# TNS3, Tensin 3, Chlorocebus sabaeus [A0A0D9RTC1]

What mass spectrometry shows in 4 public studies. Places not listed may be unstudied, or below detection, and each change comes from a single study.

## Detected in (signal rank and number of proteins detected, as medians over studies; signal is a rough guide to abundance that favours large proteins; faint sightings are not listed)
- COS-7 cells — rank 1400 of 7900 (1 study)
- Vero E6 cells (Chlorocebus sabaeus with Severe acute respiratory syndrome coronavirus 2) — rank 1200 of 4400 (3 studies, 800 to 3000)
- Vero E6 cells — rank 1900 of 5100 (2 studies, 780 to 3000)